## XP_003483030.1, eukaryotic translation initiation factor 1 in Sus scrofa

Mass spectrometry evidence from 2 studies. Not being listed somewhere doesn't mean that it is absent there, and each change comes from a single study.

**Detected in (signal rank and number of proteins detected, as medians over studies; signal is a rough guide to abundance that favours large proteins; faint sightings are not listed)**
- muscle satellite cells  rank 270 of 2700 (1 study)
- skeletal muscle (thigh)  rank 700 of 1700 (1 study)
- skeletal muscle (upper arm)  rank 680 of 1600 (1 study)